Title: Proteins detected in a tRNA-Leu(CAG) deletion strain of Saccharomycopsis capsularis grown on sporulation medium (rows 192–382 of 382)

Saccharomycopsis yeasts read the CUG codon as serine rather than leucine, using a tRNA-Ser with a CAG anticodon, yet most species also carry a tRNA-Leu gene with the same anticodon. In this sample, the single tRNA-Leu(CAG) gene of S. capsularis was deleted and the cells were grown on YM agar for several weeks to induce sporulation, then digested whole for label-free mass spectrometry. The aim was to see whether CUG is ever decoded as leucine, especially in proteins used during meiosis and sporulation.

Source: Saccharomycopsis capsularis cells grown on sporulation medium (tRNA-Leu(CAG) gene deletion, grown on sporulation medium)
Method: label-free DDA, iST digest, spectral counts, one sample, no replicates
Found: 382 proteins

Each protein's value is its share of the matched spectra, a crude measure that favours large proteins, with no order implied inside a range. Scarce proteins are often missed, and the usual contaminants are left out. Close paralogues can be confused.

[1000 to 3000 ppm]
symbol,accession,description
DASC09_002280,A0AAV5QDS6,60S ribosomal protein L6
DASC09_005770,A0AAV5QET5,Coatomer subunit beta'
DASC09_009370,A0AAV5QFT5,Phosphomannomutase
DASC09_009520,A0AAV5QFV2,ATP synthase subunit gamma
DASC09_011550,A0AAV5QHI2,proteasome endopeptidase complex
DASC09_018230,A0AAV5QK22,arginine--tRNA ligase
DASC09_018550,A0AAV5QJ68,Ras-related protein SEC4
DASC09_025790,A0AAV5QKV1,Translation initiation factor eIF2 subunit alpha
DASC09_026500,A0AAV5QLC1,glutamine--fructose-6-phosphate transaminase (isomerizing)
DASC09_026890,A0AAV5QKX6,NADH:ubiquinone oxidoreductase 30kDa subunit domain-containing protein
DASC09_033450,A0AAV5QNX9,40S ribosomal protein S25
DASC09_036560,A0AAV5QP41,proline--tRNA ligase
DASC09_040810,A0AAV5QQD3,ATP-dependent RNA helicase eIF4A
DASC09_044290,A0AAV5QQS4,"NADH dehydrogenase [ubiquinone] flavoprotein 1, mitochondrial"
DASC09_045850,A0AAV5QRS6,ATP-binding cassette family ATPase
DASC09_046410,A0AAV5QRF4,"Protein ARG5,6, mitochondrial"
DASC09_047060,A0AAV5QS21,T-complex protein 1 subunit epsilon
DASC09_049880,A0AAV5QU54,26S proteasome regulatory subunit RPN2
DASC09_050740,A0AAV5QSN5,"phosphoglucomutase (alpha-D-glucose-1,6-bisphosphate-dependent)"
DASC09_051670,A0AAV5QSI7,CTP synthase

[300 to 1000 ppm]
gene,accession,protein_name
ADI1,A0AAV5QT01,Acireductone dioxygenase
ALA1,A0AAV5QUI2,Alanine--tRNA ligase
DASC09_000240,A0AAV5QED0,Protein phosphatase 2A structural subunit
DASC09_000680,A0AAV5QEX3,Porin
DASC09_001550,A0AAV5QVJ6,Histone H3
DASC09_001610,A0AAV5QE43,Dynamin-related GTPase
DASC09_001790,A0AAV5QDU5,Chorismate synthase
DASC09_001990,A0AAV5QDS3,U3 small nucleolar ribonucleoprotein protein IMP4
DASC09_002310,A0AAV5QE37,Ribosomal 60S subunit protein L34A
DASC09_002860,A0AAV5QDY8,Translation initiation factor RLI1
DASC09_003020,A0AAV5QE85,Ribosomal 60S subunit protein L43B
DASC09_003050,A0AAV5QDF5,non-specific serine/threonine protein kinase
DASC09_003150,A0AAV5QEZ8,3-isopropylmalate dehydratase
DASC09_003270,A0AAV5QEF8,Ion-transporting P-type ATPase
DASC09_003340,A0AAV5QE71,Isocitrate lyase
DASC09_003420,A0AAV5QEH0,Ribosomal 40S subunit protein S28B
DASC09_004060,A0AAV5QEA3,AAA family ATPase
DASC09_004660,A0AAV5QEH5,Dipeptidyl peptidase 3
DASC09_005420,A0AAV5QEZ1,Hsp10 protein
DASC09_005790,A0AAV5QFY2,COPII subunit
DASC09_005860,A0AAV5QEV3,Sap190 protein
DASC09_006670,A0AAV5QF23,Ribosome-binding protein
DASC09_006700,A0AAV5QFW1,"Altered inheritance of mitochondria protein 9, mitochondrial"
DASC09_006760,A0AAV5QF46,Coatomer subunit alpha
DASC09_007170,A0AAV5QFJ0,KRR1 small subunit processome component
DASC09_007580,A0AAV5QGY2,Ribosomal 60S subunit protein L35B
DASC09_007860,A0AAV5QFL8,Serine hydroxymethyltransferase
DASC09_007980,A0AAV5QFG2,SnoRNA-binding rRNA-processing protein
DASC09_009290,A0AAV5QG13,cysteine--tRNA ligase
DASC09_009890,A0AAV5QG78,Rab family GTPase
DASC09_010640,A0AAV5QGE9,thioredoxin-dependent peroxiredoxin
DASC09_010910,A0AAV5QGN8,26S proteasome regulatory subunit 7 homolog
DASC09_010970,A0AAV5QGL8,Lsb3 protein
DASC09_011110,A0AAV5QGE1,NADPH dehydrogenase
DASC09_011300,A0AAV5QFT0,Ribosomal 60S subunit protein L32
DASC09_011340,A0AAV5QHH3,S16a
DASC09_011560,A0AAV5QGI7,Eukaryotic translation initiation factor 3 subunit D
DASC09_012070,A0AAV5QGH3,Phosphotransferase
DASC09_012650,A0AAV5QG85,H/ACA ribonucleoprotein complex subunit
DASC09_013090,A0AAV5QGY0,Chaperone ATPase
DASC09_013110,A0AAV5QH38,"Tryptophan--tRNA ligase, cytoplasmic"
DASC09_013600,A0AAV5QHS5,Multiprotein-bridging factor 1
DASC09_014000,A0AAV5QGL2,Proteasome core particle subunit alpha 5
DASC09_014100,A0AAV5QI73,Arp2/3 complex 34 kDa subunit
DASC09_014310,A0AAV5QHE5,DNA-directed RNA polymerase subunit
DASC09_014710,A0AAV5QHI4,Methenyltetrahydrofolate cyclohydrolase
DASC09_015400,A0AAV5QI99,26S proteasome regulatory subunit RPN1
DASC09_015430,A0AAV5QH88,Oxysterol-binding protein related protein
DASC09_015550,A0AAV5QIB5,Zinc finger-containing protein
DASC09_015600,A0AAV5QIM8,Clathrin light chain
DASC09_016880,A0AAV5QJP5,DNA-directed RNA polymerase subunit beta
DASC09_017450,A0AAV5QHK2,Mannosyltransferase complex subunit
DASC09_017610,A0AAV5QID5,2-oxoglutarate reductase
DASC09_017890,A0AAV5QIB0,RuvB-like helicase
DASC09_018650,A0AAV5QHX1,Phenylalanine--tRNA ligase beta subunit
DASC09_018660,A0AAV5QIN7,Eukaryotic translation initiation factor 2A
DASC09_018820,A0AAV5QIC9,Transketolase
DASC09_018970,A0AAV5QIE4,"Cytochrome c oxidase subunit 6, mitochondrial"
DASC09_019000,A0AAV5QJB1,"Ketol-acid reductoisomerase, mitochondrial"
DASC09_019040,A0AAV5QIX3,Cytochrome b5 heme-binding domain-containing protein
DASC09_019060,A0AAV5QIS3,Proteasome core particle subunit alpha 2
DASC09_019350,A0AAV5QJQ4,T-complex protein 1 subunit eta
DASC09_019470,A0AAV5QJ30,Carboxypeptidase
DASC09_019800,A0AAV5QJV1,Proteasome core particle subunit alpha 4
DASC09_020860,A0AAV5QJB0,Proteasome regulatory particle lid subunit
DASC09_021430,A0AAV5QJ08,Eukaryotic translation initiation factor 3 subunit L
DASC09_021570,A0AAV5QJP6,Ribosomal eL28/Mak16 domain-containing protein
DASC09_022300,A0AAV5QK79,Bifunctional hydroxyacyl-CoA dehydrogenase/enoyl-CoA hydratase
DASC09_022390,A0AAV5QJK6,Eukaryotic translation initiation factor 5B
DASC09_022570,A0AAV5QJF3,"ATP synthase subunit d, mitochondrial"
DASC09_022750,A0AAV5QKB5,Glycerol-3-phosphate dehydrogenase
DASC09_022810,A0AAV5QJU5,C-5 sterol desaturase
DASC09_023230,A0AAV5QJH9,Transaldolase
DASC09_023570,A0AAV5QKD6,Superoxide dismutase
DASC09_023780,A0AAV5QLK1,Cell division control protein 10
DASC09_023790,A0AAV5QKU2,Ribosome biogenesis protein
DASC09_024530,A0AAV5QLT4,Signal recognition particle 54 kDa protein
DASC09_026100,A0AAV5QLR1,"Fructose-1,6-bisphosphatase"
DASC09_026340,A0AAV5QLI3,40S ribosomal protein S7
DASC09_027230,A0AAV5QMK5,Dolichyl-phosphate-mannose--protein mannosyltransferase
DASC09_027300,A0AAV5QM39,Csr1 protein
DASC09_027600,A0AAV5QM70,Uncharacterized protein
DASC09_028090,A0AAV5QL85,Tryptophan synthase
DASC09_028880,A0AAV5QN32,Endonuclease LCL3
DASC09_029790,A0AAV5QMI5,Translation initiation factor eIF5
DASC09_029910,A0AAV5QLU8,Snd3 protein
DASC09_031250,A0AAV5QLG8,RNA-binding protein
DASC09_031470,A0AAV5QMH8,Cyclin-dependent kinase 1
DASC09_031640,A0AAV5QMH7,Nucleoside diphosphate kinase
DASC09_032070,A0AAV5QMN8,histidinol-phosphate transaminase
DASC09_032140,A0AAV5QMC1,Actin cytoskeleton-regulatory complex protein PAN1
DASC09_032200,A0AAV5QMY5,L17A
DASC09_033030,A0AAV5QMH3,Translation initiation factor eIF4E
DASC09_033060,A0AAV5QMP4,RuvB-like helicase
DASC09_033180,A0AAV5QMI8,Malate synthase
DASC09_033370,A0AAV5QMI6,Actin-related protein 2
DASC09_033540,A0AAV5QNJ9,DNA replication licensing factor MCM6
DASC09_033790,A0AAV5QMT1,D-arabinitol 2-dehydrogenase [ribulose-forming]
DASC09_034220,A0AAV5QNI5,Glycolipid transfer protein domain-containing protein
DASC09_034890,A0AAV5QNY8,non-specific serine/threonine protein kinase
DASC09_035410,A0AAV5QNL4,Replication factor C subunit 3
DASC09_035680,A0AAV5QMY1,Chromatin modification protein
DASC09_035890,A0AAV5QNF0,Acetyltransferase component of pyruvate dehydrogenase complex
DASC09_036400,A0AAV5QP30,ribose-phosphate diphosphokinase
DASC09_036440,A0AAV5QNR9,"Aldehyde dehydrogenase 5, mitochondrial"
DASC09_036550,A0AAV5QP39,argininosuccinate lyase
DASC09_036600,A0AAV5QPV8,asparagine--tRNA ligase
DASC09_036970,A0AAV5QNI3,V-type proton ATPase subunit D
DASC09_037280,A0AAV5QQG8,5-aminolevulinate synthase
DASC09_037600,A0AAV5QPE7,40S ribosomal protein S6
DASC09_037940,A0AAV5QP69,ADP-ribosylation factor GTPase-activating protein
DASC09_038020,A0AAV5QNT6,Elongation factor 1 alpha-like protein
DASC09_038260,A0AAV5QPH5,AAA family ATPase
DASC09_038330,A0AAV5QQS8,Trans-hexaprenyltranstransferase
DASC09_038540,A0AAV5QPD4,Glutamine synthetase
DASC09_039050,A0AAV5QNT5,Rho family guanine nucleotide exchange factor
DASC09_039510,A0AAV5QPI6,Dolichyl-diphosphooligosaccharide--protein glycosyltransferase subunit WBP1
DASC09_039650,A0AAV5QNY9,Ribosomal 60S subunit protein L5
DASC09_039890,A0AAV5QPP7,Proteasome core particle subunit alpha 6
DASC09_040310,A0AAV5QQ65,Phosphoribosylformylglycinamidine synthase
DASC09_041190,A0AAV5QQU9,"Aldehyde dehydrogenase 5, mitochondrial"
DASC09_041490,A0AAV5QQX5,Proteasome core particle subunit alpha 3
DASC09_041750,A0AAV5QPJ1,Ribosome biogenesis protein NSA2 homolog
DASC09_042400,A0AAV5QQU8,Rho family GTPase
DASC09_042660,A0AAV5QQE0,Uncharacterized protein
DASC09_043090,A0AAV5QQF8,Adenyl-nucleotide exchange factor
DASC09_043100,A0AAV5QPW8,Translation termination factor eRF1
DASC09_043480,A0AAV5QQ33,Transcription elongation factor SPT5
DASC09_044010,A0AAV5QQR1,glutamine--tRNA ligase
DASC09_044720,A0AAV5QRW0,Mitochondrial import inner membrane translocase subunit TIM17
DASC09_044850,A0AAV5QS84,Proteasome regulatory particle base subunit
DASC09_045290,A0AAV5QR44,Mitochondrial import inner membrane translocase subunit
DASC09_045940,A0AAV5QRA0,Caj1 protein
DASC09_045960,A0AAV5QRA5,Histone acetyltransferase
DASC09_046740,A0AAV5QS95,Chromatin-silencing transcriptional regulator
DASC09_046970,A0AAV5QSJ7,Anp1 protein
DASC09_048120,A0AAV5QSD2,dihydroxy-acid dehydratase
DASC09_048570,A0AAV5QSH8,Isocitrate dehydrogenase
DASC09_048800,A0AAV5QRL6,Aha1 protein
DASC09_048940,A0AAV5QS62,"uS12 prolyl 3,4-dihydroxylase"
DASC09_049370,A0AAV5QT84,13 kDa ribonucleoprotein-associated protein
DASC09_049550,A0AAV5QRT9,Ssz1 protein
DASC09_049890,A0AAV5QT45,"Histidine--tRNA ligase, mitochondrial"
DASC09_050410,A0AAV5QT61,Vacuolar protein sorting-associated protein 4
DASC09_050550,A0AAV5QU28,thioredoxin-dependent peroxiredoxin
DASC09_050900,A0AAV5QS71,TATA-binding protein-associated factor mot1
DASC09_051690,A0AAV5QTL2,Phosphatidylinositol/phosphatidylcholine transfer protein
DASC09_051710,A0AAV5QTF7,Septin
DASC09_052300,A0AAV5QTH6,mRNA-binding translational repressor
DASC09_052970,A0AAV5QU99,Glutamate synthase
DASC09_053080,A0AAV5QST2,Nascent polypeptide-associated complex subunit alpha
DASC09_053930,A0AAV5QVD0,Translation initiation factor eIF1
DASC09_054460,A0AAV5QUC5,Calmodulin
DASC09_054680,A0AAV5QWC0,Cytochrome c oxidase polypeptide II
DASC09_054870,A0AAV5QTA2,Mrn1 protein
DASC09_055680,A0AAV5QU33,homoisocitrate dehydrogenase
DASC09_056250,A0AAV5QUU3,Heat shock protein 70
DASC09_056310,A0AAV5QTS0,Nucleolar protein 2
DASC09_058000,A0AAV5QVB4,Rab family GTPase
DASC09_058140,A0AAV5QV52,Isocitrate dehydrogenase
DASC09_058540,A0AAV5QU85,Chromatin-remodeling ATPase
DASC09_060330,A0AAV5QVF0,Prohibitin
DASC09_060510,A0AAV5QUW7,Ggc1 protein
DASC09_061050,A0AAV5QWC8,Small ribosomal subunit protein uS4m
DASC09_061340,A0AAV5QXG1,Histone chaperone
DASC09_061790,A0AAV5QXK7,Histidine biosynthesis trifunctional protein
DASC09_062210,A0AAV5QWD0,Ribonucleotide-diphosphate reductase subunit
DASC09_062590,A0AAV5QVD8,ATP-dependent RNA helicase DBP2
DASC09_063750,A0AAV5QX32,type I protein arginine methyltransferase
I6ZVJ0,I6ZVJ0,DNA-directed RNA polymerase subunit beta
TIF6,A0AAV5QX28,Eukaryotic translation initiation factor 6